## PC 18:0_22:5

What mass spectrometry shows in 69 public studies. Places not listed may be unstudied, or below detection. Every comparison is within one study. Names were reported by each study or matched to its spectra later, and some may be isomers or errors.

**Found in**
- blood plasma (Homo sapiens)	9 studies
- liver (Mus musculus)	8 studies
- blood plasma (Mus musculus)	4 studies
- MIA PaCa-2 cells (Homo sapiens)	3 studies
- heart (Mus musculus)	3 studies
- blood serum (Homo sapiens)	2 studies
- left ventricle (Homo sapiens)	2 studies
- MDA-MB-231 cells (Homo sapiens)	2 studies
- PANC-1 cells (Homo sapiens)	2 studies
- brain (Mus musculus)	2 studies
- ear skin (Mus musculus)	2 studies
- skeletal muscle (Mus musculus)	2 studies
- white adipose tissue (Mus musculus)	2 studies
- bone marrow-derived macrophages (Mus musculus)	2 studies
- basal ganglia (Mus musculus)	2 studies
- cerebellum (Mus musculus)	2 studies
- cerebral cortex (Mus musculus)	2 studies
- hippocampus (Mus musculus)	2 studies
- hypothalamus (Mus musculus)	2 studies
- medulla (Mus musculus)	2 studies
- midbrain (Mus musculus)	2 studies
- olfactory bulb (Mus musculus)	2 studies
- pons (Mus musculus)	2 studies
- thalamus (Mus musculus)	2 studies
- right ventricle (Ovis aries)	2 studies
- 1771 cells (Canis lupus familiaris)	1 study
- 17CM98 cells (Canis lupus familiaris)	1 study
- Abram cells (Canis lupus familiaris)	1 study
- Angus cells (Canis lupus familiaris)	1 study
- Bliley cells (Canis lupus familiaris)	1 study
- C2 cells (Canis lupus familiaris)	1 study
- CML10C2 cells (Canis lupus familiaris)	1 study
- CML6M cells (Canis lupus familiaris)	1 study
- CMT12 cells (Canis lupus familiaris)	1 study
- CMT27 cells (Canis lupus familiaris)	1 study
- CTAC cells (Canis lupus familiaris)	1 study
- Cindy-HSA cells (Canis lupus familiaris)	1 study
- D17 cells (Canis lupus familiaris)	1 study
- DH82 cells (Canis lupus familiaris)	1 study
- Den-HSA cells (Canis lupus familiaris)	1 study
- Gracie cells (Canis lupus familiaris)	1 study
- HMPOS cells (Canis lupus familiaris)	1 study
- Jones cells (Canis lupus familiaris)	1 study
- Kinsey cells (Canis lupus familiaris)	1 study
- McKinley cells (Canis lupus familiaris)	1 study
- Moresco cells (Canis lupus familiaris)	1 study
- Nike cells (Canis lupus familiaris)	1 study
- OS24 cells (Canis lupus familiaris)	1 study
- OSA8 cells (Canis lupus familiaris)	1 study
- PARKS cells (Canis lupus familiaris)	1 study
- SB cells (Canis lupus familiaris)	1 study
- STSA-1 cells (Canis lupus familiaris)	1 study
- Tyler1 cells (Canis lupus familiaris)	1 study
- Tyler2 cells (Canis lupus familiaris)	1 study
- Yamane cells (Canis lupus familiaris)	1 study
- skeletal muscle (Danio rerio)	1 study
- whole body (Haemonchus contortus)	1 study
- HEK293 cells (Homo sapiens)	1 study
- dried blood spots (Homo sapiens)	1 study
- tongue (Homo sapiens)	1 study
- dedifferentiated liposarcoma cells (Homo sapiens)	1 study
- subcutaneous adipose tissue (Homo sapiens)	1 study
- visceral adipose tissue (Homo sapiens)	1 study
- superior frontal grey matter (Homo sapiens)	1 study
- superior frontal white matter (Homo sapiens)	1 study
- superior parietal grey matter (Homo sapiens)	1 study
- superior parietal white matter (Homo sapiens)	1 study
- umbilical cord blood plasma (Homo sapiens)	1 study
- HCT116 spheroids (Homo sapiens)	1 study
- HT-29 spheroids (Homo sapiens)	1 study
- aortic valve (Homo sapiens)	1 study
- U2OS cells (Homo sapiens)	1 study
- MCF-7 cells (Homo sapiens)	1 study
- T-47D cells (Homo sapiens)	1 study
- A549 cells (Homo sapiens)	1 study
- RCC4 cells (Homo sapiens)	1 study
- HT-1080 cells (Homo sapiens)	1 study
- C2C12 cells (Mus musculus)	1 study
- adrenal gland (Mus musculus)	1 study
- brown adipose tissue (Mus musculus)	1 study
- eye (Mus musculus)	1 study
- kidney (Mus musculus)	1 study
- small intestine (Mus musculus)	1 study
- testis (Mus musculus)	1 study
- skin (Mus musculus)	1 study
- retina (Mus musculus)	1 study
- embryonic fibroblasts (Mus musculus)	1 study
- KPC cells (Mus musculus)	1 study
- NIH-3T3 cells (Mus musculus)	1 study
- heart ventricle (Mus musculus)	1 study
- liver tumor (Mus musculus)	1 study
- CD8+ T cells (Mus musculus)	1 study
- cerebrum (Mus musculus)	1 study
- spinal cord (Mus musculus)	1 study
- cultured cells (Mycoplasma mycoides)	1 study
- white adipose tissue (Myotis lucifugus)	1 study
- blood serum (Rattus norvegicus)	1 study
- blood plasma (Rattus norvegicus)	1 study
- heart (Rattus norvegicus)	1 study
- kidney (Rattus norvegicus)	1 study
- lung (Rattus norvegicus)	1 study
- liver (Rattus norvegicus)	1 study
- brown adipose tissue (Rattus norvegicus)	1 study

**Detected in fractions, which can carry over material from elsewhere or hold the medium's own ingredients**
- skeletal muscle, mitochondria (Homo sapiens)	1 study
- frontal cortex, extracellular vesicles (Homo sapiens)	1 study
- endothelial cells, extracellular vesicles (Mus musculus)	1 study
- heart, mitochondria (Mus musculus)	1 study
- NIH-3T3 cells, nucleus (Mus musculus)	1 study
- NIH-3T3 cells, membranes (Mus musculus)	1 study
- skeletal muscle, mitochondria (Mus musculus)	1 study
- kidney cortex, mitochondria (Rattus norvegicus)	1 study

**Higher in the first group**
- adipose tissue of wild-caught male Mozambique tilapia from Loskop Dam | pansteatitis vs healthy, in males | 3.8-fold (n=9)
- blood plasma of male C57BL/6 mice | high-fat diet for 10 weeks vs chow diet, both in adult mice | 10-fold (n=10)
- bone marrow-derived macrophages from male C57BL/6J mice | TLR3 ligand (48 h) vs untreated | 2.2-fold (n=4)
- bone marrow-derived macrophages from male C57BL/6J mice | TLR4 ligand (48 h) vs untreated | 2.1-fold (n=4)
- bone marrow-derived macrophages differentiated in culture from C57BL/6J mice | TLR3 ligand (24 h) vs untreated | 2.9-fold (n=4)
- bone marrow-derived macrophages differentiated in culture from C57BL/6J mice | TLR4 ligand (24 h) vs untreated | 2.4-fold (n=4)
- bone marrow-derived macrophages differentiated in culture from C57BL/6J mice | TLR3 ligand (48 h) vs untreated | 1.9-fold (n=4)
- bone marrow-derived macrophages differentiated in culture from C57BL/6J mice | TLR4 ligand (48 h) vs untreated | 1.9-fold (n=4)
- bone marrow-derived macrophages from C57BL/6J mice | TLR3 ligand (48 h) vs untreated, wild type | 3-fold (n=3)
- bone marrow-derived macrophages from C57BL/6J mice | TLR4 ligand (48 h) vs untreated, wild type | 2.5-fold (n=4)
- bone marrow-derived macrophages from C57BL/6J mice | TLR3 ligand (48 h) vs untreated | 2.4-fold (n=4)
- bone marrow-derived macrophages from C57BL/6J mice | TLR4 ligand (48 h) vs untreated | 1.9-fold (n=4)
- bone marrow-derived macrophages from C57BL/6J mice | TLR4 ligand (48 h) vs untreated, in MyD88 knockout | 2.1-fold (n=4)
- bone marrow-derived macrophages from C57BL/6J mice, wild-type | TLR3 ligand vs untreated | 3.1-fold (n=4)
- bone marrow-derived macrophages from C57BL/6J mice, wild-type | TLR4 ligand plus interferon-gamma vs untreated | 2.4-fold (n=4)
- ear skin of 8-10 week old male C57BL/6J mice | Fads2 knockout vs wild type | 1.6-fold (n=3)
- ear skin of mice at 10 weeks of age | Spade vs wild type at 10 weeks | 2.1-fold (n=3)
- kidney of 8-10 week old male C57BL/6J mice | Fads2 knockout vs wild type | 1.6-fold (n=3)
- liver of 6-week-old male C57BL/6J mice | Scd1-defective (Scd1 ab-2J) vs wild type | 2.4-fold (n=5)
- liver of adult male mice | chronic 10% CCl4 vs olive oil control | 1.8-fold (n=6)
- liver of adult male mice | acute 5% CCl4 vs olive oil control | 1.7-fold (n=6)
- human MCF-7 breast cancer cells | giredestrant (7 days) vs DMSO | 2-fold (n=4)
- human MCF-7 breast cancer cells | giredestrant (14 days) vs DMSO | 1.6-fold (n=4)
- human MCF-7 breast cancer cells | giredestrant (1 nM, 7 days) vs DMSO | 1.8-fold (n=4)
- human MCF-7 breast cancer cells | palbociclib (200 nM, 7 days) vs DMSO | 1.5-fold (n=4)
- human MCF-7 breast cancer cells | giredestrant plus palbociclib (7 days) vs DMSO | 3.4-fold (n=4)
- (peri)nuclear fraction of mouse NIH-3T3 fibroblasts | valinomycin (10 µM, 48 h) vs vehicle | 4.3-fold (n=3)
- non-nuclear membrane fraction of mouse NIH-3T3 fibroblasts | valinomycin (10 µM, 48 h) vs vehicle | 4.1-fold (n=3)
- skeletal muscle of 8-10 week old male C57BL/6J mice | Fads2 knockout vs wild type | 1.6-fold (n=3)
- hind leg skeletal muscle of 6-week-old male C57BL/6J mice | Scd1-defective (Scd1 ab-2J) vs wild type | 1.8-fold (n=5)
- skin of 6-week-old male C57BL/6J mice | Scd1-defective (Scd1 ab-2J) vs wild type | 2.4-fold (n=5)
- white abdominal fat of 6-week-old male C57BL/6J mice | Scd1-defective (Scd1 ab-2J) vs wild type | 2.3-fold (n=5)

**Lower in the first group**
- blood plasma of 26-week-old female mice | alkylglycerol diet vs standard chow, in dilated cardiomyopathy | 2.3-fold (n=7)
- blood plasma of 26-week-old female mice | alkylglycerol diet vs standard chow, in non-transgenic mice | 2.8-fold (n=11)
- blood plasma of 26-week-old male mice | alkylglycerol diet vs standard chow, in dilated cardiomyopathy | 2-fold (n=8)
- blood plasma of adult male FVB/NJ mice | streptozotocin-induced diabetes (16 weeks) vs non-diabetic vehicle | 1.5-fold (n=6)
- bone marrow-derived macrophages from male C57BL/6J mice | TLR2 ligand (48 h) vs untreated | 1.5-fold (n=4)
- bone marrow-derived macrophages from male C57BL/6J mice | TLR7 ligand (48 h) vs untreated | 1.7-fold (n=4)
- bone marrow-derived macrophages differentiated in culture from C57BL/6J mice | TLR9 ligand (48 h) vs untreated | 1.6-fold (n=4)
- bone marrow-derived macrophages from C57BL/6J mice | TLR7 ligand (48 h) vs untreated | 1.6-fold (n=4)
- bone marrow-derived macrophages from C57BL/6J mice, IFNAR knockout | interferon-gamma vs untreated, in IFNAR knockout cells | 1.9-fold (n=4)
- activated OT-I CD8+ T cells from mice expanded in culture | phosphoethanolamine (1 day) vs control medium | 2.1-fold (n=5)
- activated OT-I CD8+ T cells from mice expanded in culture | phosphoethanolamine (3 days) vs control medium | 1.8-fold (n=5)
- activated OT-I CD8+ T cells from mice expanded in culture | phosphoethanolamine (5 days) vs control medium | 2.2-fold (n=5)
- ventricles of 26-week-old female mice | alkylglycerol diet vs standard chow, in dilated cardiomyopathy | 1.6-fold (n=7)
- human MDA-MB-231 breast cancer cells | Zeb1 stable knockdown vs shCtrl control | 6.7-fold (n=9)
- human Panc1 pancreatic ductal adenocarcinoma cells | gemcitabine-resistant vs control | 1.9-fold (n=3)
- testis of 8-10 week old male C57BL/6J mice | Fads2 knockout vs wild type | 43-fold (n=3)